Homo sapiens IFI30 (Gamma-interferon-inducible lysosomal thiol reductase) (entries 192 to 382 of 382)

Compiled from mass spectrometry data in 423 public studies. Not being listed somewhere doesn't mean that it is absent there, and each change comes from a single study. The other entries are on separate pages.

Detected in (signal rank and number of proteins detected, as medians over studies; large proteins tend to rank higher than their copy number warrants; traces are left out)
* germinal vesicle oocytes — rank 4000 of 6000 (1 study)
* iPSC-derived cardiomyocytes — rank 4800 of 8600 (2 studies, 3900 to 5600)
* myocardium — rank 4000 of 6000 (1 study)
* HT-29 cells — rank 5000 of 9100 (3 studies, 4700 to 6200)
* kidney tubular epithelial cells — rank 5100 of 9200 (1 study)
* glioblastoma — rank 4200 of 6400 (3 studies, 1000 to 5900)
* NCI-H929 cells — rank 4900 of 8500 (1 study)
* telencephalic organoids — rank 4100 of 5900 (1 study)
* glioma stem cells — rank 4500 of 7000 (1 study)
* cancer cell lines — rank 4600 of 7300 (1 study)
* embryonic stem cells — rank 4600 of 7200 (1 study)
* OV231 cells — rank 4700 of 7200 (1 study)
* BT-20 cells — rank 5000 of 8100 (1 study)
* MCF10A cells — rank 5000 of 8300 (2 studies, 4700 to 5400)
* THP-1 macrophages (Homo sapiens with Vaccinia virus) — rank 4700 of 7200 (1 study)
* AGS cells — rank 4500 of 6500 (2 studies, 3600 to 5400)
* SW620 cells — rank 5000 of 7900 (1 study)
* DLD-1 cells — rank 5500 of 9300 (2 studies, 4400 to 6700)
* SEM cells — rank 5200 of 8100 (1 study)
* A549 cells — rank 5100 of 7800 (2 studies, 4000 to 6300)
* HEK293 Flp-In cells — rank 5400 of 8400 (1 study)
* TT cells — rank 5300 of 8100 (1 study)
* cerebral organoids — rank 5200 of 7800 (1 study)
* MCF7 and T47D cells — rank 5100 of 7400 (1 study)
* A549 cells (Homo sapiens with Influenza A virus) — rank 5600 of 8600 (1 study)
* Flp-In T-REx 293 cells — rank 5600 of 8300 (1 study)
* T-REx-293 cells — rank 5900 of 8900 (1 study)
* PC-3 cells — rank 5800 of 8300 (2 studies, 5300 to 6200)
* MIA PaCa-2 cells — rank 6000 of 8600 (1 study)
* SK-MEL-28 cells — rank 6800 of 11000 (1 study)

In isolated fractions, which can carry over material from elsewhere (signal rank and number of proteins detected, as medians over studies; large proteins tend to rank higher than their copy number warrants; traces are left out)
* circulating angiogenic cells, culture medium — rank 62 of 1100 (1 study)
* monocyte-derived macrophages, culture medium — rank 85 of 930 (1 study)
* colorectal cancer organoids, culture medium — rank 340 of 3700 (1 study)
* THP-1 macrophages, lipid droplets — rank 240 of 1600 (1 study)
* MIA PaCa-2 cells, culture medium — rank 360 of 2500 (1 study)
* THP-1 macrophages, culture medium — rank 270 of 1200 (2 studies, 240 to 300)
* lung, soluble fraction — rank 390 of 2300 (1 study)
* RKO cells, culture medium — rank 450 of 2200 (1 study)
* keratinocytes, culture medium — rank 340 of 1200 (1 study)
* ARH-77 cells, cell surface — rank 510 of 2500 (1 study)
* KM12L4a cells, culture medium — rank 540 of 2700 (1 study)
* HCT116 cells, membranes — rank 640 of 3800 (1 study)
* HCC4018 cells, culture medium — rank 430 of 1500 (1 study)
* Caco-2 cells, culture medium — rank 600 of 2200 (1 study)
* HCT116 cells, cytoplasm — rank 770 of 3200 (1 study)
* engineered vascular tissue, soluble extract — rank 1300 of 8100 (1 study)
* PANC-1 cells, culture medium — rank 770 of 2800 (1 study)
* SK-N-AS cells, plasma membrane — rank 1000 of 4400 (1 study)
* K562 cells, mitochondria — rank 880 of 3100 (1 study)
* ASC52telo cells, extracellular vesicles — rank 1000 of 3700 (1 study)
* A549 cells, late endosomes (Homo sapiens with Influenza A virus) — rank 1500 of 7200 (1 study)
* HBEC34-KT cells, culture medium — rank 1400 of 5000 (1 study)

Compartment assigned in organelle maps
* lysosome — Flp-In 293 cells, U2OS cells, liver, HEK293 cells, SGBS adipocytes, SGBS preadipocytes, A549 cells

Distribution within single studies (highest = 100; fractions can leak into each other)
* endometrium cancer cell lines 100, breast cancer cell lines 76, haematopoietic and lymphoid cancer cell lines 55, esophagus cancer cell lines 53, down to bone cancer cell lines 12
* SK-BR-3 cells 100, HCC70 cells 47, LCC2 cells 46, HCC1954 cells 34, down to BT-549 cells 18
* MDA-MB-453 cells 100, MDA-MB-468 cells 80, HCC2157 cells 71, HCC1599 cells 69, down to BT-549 cells 44
* MM1 cells 100, SD-1 cells 73, U-937 cells 55, RS4;11 cells 19, down to HEL92.1.7 cells 1
* Kasumi-10 cells 100, COG-LL-356h cells 71, CCRF-SB cells 70, MHH-CALL-4 cells 56, down to MOLT-4 cells 6
* Hep3B cells 100, PLC/PRF/5 cells 94, HepG2 cells 48, HuH-6 cells 28, down to HLE cells 1
* PANC-1 cells 100, MIA PaCa-2 cells 25, AsPC-1 cells 12, HPAC cells 11, down to Panc 10.05 cells 3
* Hep3B cells 100, PLC/PRF/5 cells 94, HepG2 cells 48, Huh-6 cells 28, down to HLE cells 1
* NCI-H1437 cells culture medium 100, NCI-H1975 cells culture medium 69, NCI-H23 cells culture medium 15

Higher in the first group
* human 1BR3-hTERT immortalized fibroblasts; 6 Gy irradiation (48 h) vs untreated, in PBRM1 knockout cells: 3.9-fold (n=2)
* human A375 melanoma cells; gemcitabine (20 nM, 24 h) vs untreated: 1.8-fold (n=3)
* human A375 melanoma cells; vemurafenib (24 h) vs untreated: 1.9-fold (n=3)
* extracellular vesicles isolated from human amniotic fluid; term vs second trimester gestation: 4.6-fold (n=6)
* ascending colon biopsies from pediatric patients; Crohn's disease affected area vs control: 2.4-fold (n=32)
* human ASC/TERT1 adipose-derived mesenchymal stem cells carrying an empty vector; osteogenic induction for 14 days vs growth medium (day 0), mock control cells: 4.4-fold (n=3)
* human ASC/TERT1 adipose-derived mesenchymal stem cells carrying a control shRNA vector; osteogenic induction for 14 days vs growth medium (day 0), control shRNA cells: 5.2-fold (n=3)
* primary B cells isolated from human peripheral blood and cultured; EBV infection (2 days) vs uninfected: 1.9-fold (n=3)
* primary B cells isolated from human peripheral blood and cultured; EBV infection (4 days) vs uninfected: 1.5-fold (n=3)
* primary B cells isolated from human peripheral blood and cultured; EBV infection (7 days) vs uninfected: 1.4-fold (n=3)
* cultured human brain endothelial cells; interferon gamma vs untreated: quantified only in Brain IFNγ (n=3)
* surgically resected breast tissue from patients with triple-negative breast cancer; triple-negative breast tumor vs matched adjacent non-tumor tissue: 4.6-fold (n=9)
* cultured human cells (FamB set); Torin plus ATR inhibitor vs Torin alone: 3.1-fold (n=4)
* cultured human cells; FBL knockdown vs scrambled control, 96 h: 1.4-fold (n=3)
* patient-derived GNS166 glioma stem cells cultured as adherent neural stem cell cultures; 5 µM FRB56 vs untreated: 1.9-fold (n=4)
* human GSC456 glioblastoma stem cells; YRDC knockdown vs control knockdown, both in high threonine medium: 2.5-fold (n=4)
* human HAP1 cells; USP18 knockout vs wild type, both treated with IFN: 1.6-fold (n=3)
* human HAP1 cells; IFNα2a vs untreated, in USP18 knockout: 2.3-fold (n=3)
* human HAP1 wild-type cells; IFNγ vs untreated: 2.6-fold (n=3)
* human HAP1 TAP2 knockout cells; IFNγ vs untreated, in TAP2 knockout cells: 1.6-fold (n=3)
* human HCT116 colorectal cancer cells; BRG1 knockout after 8 months vs early time point: 1.3-fold (n=2)
* human HEK293 cells; COX6B1 knockout vs wild type: 1.5-fold (n=3)
* human HEK293 cells; AOX expression in COX6B1 knockout vs COX6B1 knockout: 1.5-fold (n=3)
* human HEK293 cells; ATP5F1B knockout vs wild type: 2.2-fold (n=3)
* human HEK293 wild-type cells; hypoxia (1% O2, 1 week) vs normoxia (21% O2): 1.5-fold (n=3)
* human HEK293T cells; chronic heat stress 39 °C for 4 days vs 37 °C, wild type: 1.5-fold (n=3)
* human HEK293T cells; chronic heat stress 39 °C for 4 days vs 37 °C, Hsp90β knockout: 2.4-fold (n=3)
* CD34-positive hematopoietic stem cells from mobilized peripheral blood of healthy donors, expanded in vitro; 14 days on 3D PDMS scaffolds vs day 0: 2.2-fold (n=4)
* human HL-60 acute myeloid leukemia cells; venetoclax-azacitidine resistant subline vs parental: quantified only in resistant (n=4)
* human HL-60 clone 15 cells; sodium butyrate (0.5 mM, 5 days) vs undifferentiated: 2.7-fold (n=4)
* human HL-60 clone 15 cells; sodium butyrate plus IL-5 (5 days) vs undifferentiated: 2.3-fold (n=4)
* ileal biopsies from patients with Crohn's disease; ulcer edge vs paired non-involved tissue: 1.9-fold (n=8)
* H9 human embryonic stem cells differentiating into induced neurons by NGN2 induction; day 1 vs day 0 of neuronal differentiation: 2.7-fold (n=2)
* H9 human embryonic stem cells differentiating into induced neurons by NGN2 induction; day 2 vs day 0 of neuronal differentiation: 1.8-fold (n=2)
* human induced pluripotent stem cells differentiated into keratinocytes in culture; passage 0 vs day 17 of differentiation: 4.7-fold (n=5)
* human Ff-I01 iPSCs differentiated into hepatocyte-like cells in 2D culture; day 4 of differentiation vs day 0 iPSCs: 2.3-fold (n=2)
* human Ff-I01 iPSCs differentiated into hepatocyte-like cells in 2D culture; day 7 of differentiation vs day 0 iPSCs: 2.3-fold (n=3)
* human Ff-I01 iPSCs differentiated into hepatocyte-like cells in 2D culture; day 11 of differentiation vs day 0 iPSCs: 2.2-fold (n=3)
* human Ff-I01 iPSCs differentiated into hepatocyte-like cells in 2D culture; day 17 of differentiation vs day 0 iPSCs: 4.5-fold (n=2)
* human Ff-I01 iPSCs differentiated into hepatocyte-like cells in 2D culture; day 21 of differentiation vs day 0 iPSCs: 7.6-fold (n=3)
* immune cell-depleted cell pellets (tumor, hepatocyte and stromal cells) from liver tissue of patients with hepatocellular carcinoma; hepatocellular carcinoma tumor vs adjacent non-tumorous liver: 2.2-fold (n=29)
* RIPA-soluble protein fraction of human liver tissue; severe alcohol-related hepatitis vs healthy liver: 17-fold (n=11)
* RIPA-soluble protein fraction of human liver tissue; severe alcohol-related hepatitis vs alcohol-related cirrhosis: 15-fold (n=12)
* liver tissue of adults; autoimmune hepatitis vs metabolic dysfunction-associated steatotic liver disease: 1.5-fold (n=15)
* cultured human liver endothelial cells; interferon gamma vs untreated: 33-fold (n=3)
* human LM3 hepatocellular carcinoma cells; MALAT1 knockdown vs negative control: 2.8-fold (n=3)
* monocyte-derived myeloid cells from healthy human blood donors vs monocytes from healthy human blood donors; M1 macrophages vs monocytes: 7.1-fold (n=3)
* monocyte-derived myeloid cells from healthy human blood donors vs monocytes from healthy human blood donors; M2 macrophages vs monocytes: 4.7-fold (n=3)
* human MDA-MB-231 breast cancer cells; palbociclib (7 days) vs DMSO, in serum-containing medium: 1.6-fold (n=2)
* human MDA-MB-231 breast cancer cells; palbociclib (7 days) vs DMSO, serum-free medium for the last 24 h: 1.9-fold (n=3)
* human MIA PaCa-2 pancreatic cancer cells; hydroxychloroquine vs water control: quantified only in HCQ (n=3)
* human NCI-H1944 lung adenocarcinoma cells; IFN-γ (48 h) vs no IFN-γ, both with negative control siRNA: 1.4-fold (n=3)
* human NCI-H1944 lung adenocarcinoma cells; IFN-γ (48 h) vs no IFN-γ, both with PTP4A1 siRNA: 1.4-fold (n=3)
* human PANC-1 pancreatic cancer cells; RMC-7977 (24 h) vs DMSO: 1.5-fold (n=3)
* human PANC-1 pancreatic cancer cells; RMC-7977 (168 h) vs DMSO: 1.8-fold (n=3)
* formalin-fixed paraffin-embedded pancreas tissue from people; acinar cell carcinoma vs normal: 4.6-fold (n=9)
* formalin-fixed paraffin-embedded pancreas tissue from people; pancreatoblastoma vs normal: 2.9-fold (n=9)
* formalin-fixed paraffin-embedded pancreas tissue from people; pancreatic ductal adenocarcinoma vs normal: 7.8-fold (n=9)
* human pancreatic ductal adenocarcinoma cells; sotorasib (3 days) vs DMSO: 2-fold (n=3)
* human pancreatic ductal adenocarcinoma cells; sotorasib (5 days) vs DMSO: 2-fold (n=3)
* human PaTu-8902 pancreatic cancer cells; 500 nM brequinar (7 days) vs DMSO: 1.5-fold (n=3)
* human PaTu-8902 pancreatic cancer cells; 5 uM brequinar (7 days) vs DMSO: 1.4-fold (n=3)
* human PaTu-8988T pancreatic cancer cells; 5 uM brequinar (24 h) vs DMSO: 1.8-fold (n=3)
* human SH-SY5Y neuroblastoma cells; FT671 vs DMSO, undifferentiated: quantified only in Undiff FT671 (n=3)
* human SH-SY5Y neuroblastoma cells; retinoic acid in 10% FBS for 6 days vs undifferentiated: 4.1-fold (n=3)
* human SH-SY5Y neuroblastoma cells; retinoic acid then retinoic acid plus TPA in 10% FBS for 6 days vs undifferentiated: 4.4-fold (n=3)
* human SH-SY5Y neuroblastoma cells; retinoic acid then retinoic acid plus TPA in 3% FBS for 6 days vs undifferentiated: 3.6-fold (n=3)
* full-thickness skin biopsies from leg wounds of healthy older adults; 7 days after wounding vs 1 day after wounding: 1.9-fold (n=14)
* human SNU-C5 colorectal cancer cells; IFNγ priming vs no priming, both infected with EPEC-0 for 2 h: 2.1-fold (n=2)
* human SNU-C5 colorectal cancer cells; IFNγ priming vs no priming, both infected with EPEC-1 for 2 h: 1.9-fold (n=2)
* sputum of adults and adolescents; primary ciliary dyskinesia vs cystic fibrosis before therapy: 7-fold (n=29)
* intact dorsal forebrain-enriched telencephalic organoids grown from human H9 embryonic stem cells; day 90 vs day 60: 1.8-fold (n=3)
* serum-free conditioned medium from PMA-differentiated human THP-1 macrophages; M1 polarisation (IFN-γ and LPS) vs unpolarised M0: 4-fold (n=3)
* PMA-differentiated human THP-1 macrophages; M1-like polarization (IFN-gamma + LPS) vs M0 macrophages: 1.5-fold (n=3)
* human U251 glioblastoma cells under continuous temozolomide treatment; temozolomide for 3 days vs untreated: 1.9-fold (n=5)
* human U251 glioblastoma cells under continuous temozolomide treatment; temozolomide for 6 days vs untreated: 3.2-fold (n=5)
* human U251 glioblastoma cells under continuous temozolomide treatment; temozolomide for 10 days vs untreated: 3.3-fold (n=5)
* human U251 glioblastoma cells under continuous temozolomide treatment; temozolomide for 13 days vs untreated: 2.6-fold (n=5)
* human WaGa Merkel cell carcinoma cells; TA shRNA knockdown vs no knockdown, both with doxycycline for 9 days: 1.8-fold (n=3)

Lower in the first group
* human 22Rv1 prostate cancer cells vs human RWPE-1 benign prostate epithelial cells; 22Rv1 prostate cancer cells vs benign RWPE-1 cells, both in MEM: 4.6-fold (n=3)
* cerebrospinal fluid from human patients; subarachnoid hemorrhage vs control: 1.5-fold (n=4)
* adipocytes differentiated in culture from stromal vascular fraction cells of human subcutaneous adipose tissue; rosiglitazone vs solvent control: 1.8-fold (n=7)
* embryoid bodies differentiated from human hi12 iPSCs vs human hi12 induced pluripotent stem cells; embryoid bodies vs iPSCs: 2-fold (n=3)
* human HCC827 lung adenocarcinoma cells; gefitinib-resistant HCC827/GR vs parental HCC827: 1.9-fold (n=3)
* human HEK293T cells; chronic heat stress 39 °C for 1 day vs 37 °C, wild type: 1.7-fold (n=3)
* human HEK293T cells; chronic heat stress 39 °C for 1 day vs 37 °C, Hsp90α knockout: 1.5-fold (n=3)
* lysosomes purified from human HEK293T cells; LYSET knockout vs wild type: 4.5-fold (n=3)
* human HMC3 microglial cells; Torin2 (24 h) vs DMSO: 1.6-fold (n=3)
* H9 human embryonic stem cells differentiating into induced neurons by NGN2 induction; day 6 vs day 0 of neuronal differentiation: 1.5-fold (n=2)
* H9 human embryonic stem cells differentiating into induced neurons by NGN2 induction; day 8 vs day 0 of neuronal differentiation: 3.5-fold (n=2)
* H9 human embryonic stem cells differentiating into induced neurons by NGN2 induction; day 10 vs day 0 of neuronal differentiation: 6.4-fold (n=2)
* H9 human embryonic stem cells differentiating into induced neurons by NGN2 induction; day 12 vs day 0 of neuronal differentiation: 4.9-fold (n=2)
* human iPSC-derived cardiomyocytes; day 60 vs day 5 of maturation, wild type: quantified only in WT day 5 (n=3)
* human induced pluripotent stem cells differentiated into keratinocytes in culture; day 17 of differentiation vs day 0: 3.5-fold (n=5)
* lysosomes isolated by Lyso-IP from human K562 CRISPRi cells (total lysosomal extract); ATP6V1E1 knockdown vs non-targeting control: 5.9-fold (n=3)
* human LNCaP prostate cancer cells vs human RWPE-1 benign prostate epithelial cells; LNCaP prostate cancer cells vs benign RWPE-1 cells, both in MEM: quantified only in RWPE-1 MEM (n=3)
* lung tissue of non-small cell lung cancer patients; lung tumor vs normal tumor-adjacent tissue: 1.6-fold (n=25)
* IL-2 expanded human MAIT cells isolated from blood and cultured; stimulation (anti-CD3/CD28, IL-12, IL-18, 18 h) vs IL-2 only: 1.7-fold (n=4)
* human MCF7 breast cancer cells; long-term estrogen-deprived (LTED) vs parental, both serum-starved and unstimulated: 3-fold (n=3)
* human MCF7 breast cancer cells; tamoxifen-resistant (TAMR) vs parental, both serum-starved and unstimulated: 2.6-fold (n=3)
* human MCF7 breast cancer cells; long-term estrogen-deprived (LTED) cells in their own estrogen-free medium vs parental cells in normal medium: 2.6-fold (n=3)
* human MCF7 breast cancer cells; tamoxifen-resistant (TAMR) cells with 4-hydroxytamoxifen vs parental cells in normal medium: 2.6-fold (n=3)
* human MCF7 breast cancer cells; long-term estrogen deprivation vs parental regular medium: 3.2-fold (n=3)
* surface proteins of human monocyte-derived macrophages differentiated in culture from CD14+ blood monocytes; interferon gamma (M1 polarisation) vs M-CSF-only control: 1.8-fold (n=2)
* in vitro polarized macrophages derived from blood monocytes of healthy donors; M1 polarization (LPS + IFN-gamma) vs M2 polarization (IL-4 + IL-13): 1.6-fold (n=3)
* conditioned medium of human pancreatic stellate cells; crenolanib vs PDGFB: 2.9-fold (n=3)
* human PC3 prostate cancer cells vs human RWPE-1 benign prostate epithelial cells; PC3 prostate cancer cells vs benign RWPE-1 cells, both in MEM: 4.8-fold (n=3)
* human induced pluripotent stem cell-derived retinal pigment epithelium monolayers; 48 h after enzymatic dissociation vs undissociated monolayer: 1.6-fold (n=3)
* formalin-fixed paraffin-embedded soft tissue sarcoma tumours from patients; leiomyosarcoma vs undifferentiated pleomorphic sarcoma: 2-fold (n=10)
* formalin-fixed paraffin-embedded soft tissue sarcoma tumours from patients; synovial sarcoma vs undifferentiated pleomorphic sarcoma: 2.8-fold (n=8)
* sonicate fluid from arthroplasty components removed at revision surgery from people; periprosthetic joint infection vs non-infectious arthroplasty failure: 2-fold (n=24)
* human SU-DHL-6 diffuse large B cell lymphoma cells; DOT1L inhibitor plus EZH2 inhibitor vs DMSO: 1.6-fold (n=4)
* PMA-differentiated human THP-1 macrophages; MVA infection (4 h) vs mock-infected (4 h): 1.5-fold (n=2)
* PMA-differentiated human THP-1 macrophages; MVA infection (12 h) vs mock-infected (12 h): 1.9-fold (n=2)
* PMA-differentiated human THP-1 macrophages; MVA infection with cytosine arabinoside (12 h) vs mock-infected (12 h): 1.9-fold (n=2)
* urine of adult people; CKD stage 5 vs healthy controls: 5.5-fold (n=6)
* urine of adult people; CKD stage 5 vs CKD stage 1: 2.7-fold (n=9)

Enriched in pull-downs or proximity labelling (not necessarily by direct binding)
* lysosome immunoprecipitations from human 293T cells expressing tagged TMEM192; TMEM192-3xHA vs TMEM192-2xFLAG IP, in parental cells: quantified only in PAR HA LysoIP (n=4)
* lysosome immunoprecipitations from human 293T cells expressing tagged TMEM192; TMEM192-3xHA vs TMEM192-2xFLAG IP, in TECPR2 mutant cells: quantified only in MUT HA LysoIP (n=4)
* primary human M2 macrophages differentiated from monocytes with M-CSF, probe pull-downs; pac-17-HDHA probe with UV vs without UV: 2.9-fold (n=3)

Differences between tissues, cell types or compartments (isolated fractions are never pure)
* Homo sapiens A549 cells; late vs early endosomes, infected without amphotericin B: 4.9-fold higher (n=3)
* Homo sapiens culture medium; CAF secretome vs colorectal cancer cell secretome: 1.6-fold lower (n=9)
* Homo sapiens CD4+ T cells; nucleus vs cytosol, resting cells: 3.1-fold lower (n=3)
* Homo sapiens CD4+ T cells; membrane/organelle fraction vs cytosol, resting cells: 1.7-fold lower (n=3)
* conditioned medium of human DiFi colorectal cancer cells; supermeres vs extracellular vesicle pellet, 2D culture: quantified only in Supermere 2D (n=3)
* conditioned medium of human DiFi colorectal cancer cells; supermeres vs extracellular vesicle pellet, 3D culture: 4.3-fold higher (n=3)
* Homo sapiens; HepG2 cells vs PH5CH hepatocytes: 3.7-fold higher (n=3)
* Homo sapiens; low-density vs normal-density neutrophils, both from G-CSF-treated donors: 5.4-fold lower (n=6)
* Homo sapiens; ductal organoids vs exocrine tissue: quantified only in Ductal organoids (n=2)